## Bos taurus GCC2 (GRIP and coiled-coil domain containing 2)

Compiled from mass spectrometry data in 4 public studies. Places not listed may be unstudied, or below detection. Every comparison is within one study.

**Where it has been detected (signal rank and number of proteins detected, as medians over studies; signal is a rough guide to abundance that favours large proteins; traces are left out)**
testis	#860 of 4400 (1 study)
blastocyst	#1100 of 2000 (1 study)
kidney	#3100 of 5200 (1 study)

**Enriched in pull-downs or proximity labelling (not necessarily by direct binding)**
anti-alpha4s pull-down vs OX8 control antibody pull-down, in immunoprecipitates from bovine testis: 8.3x (n=4)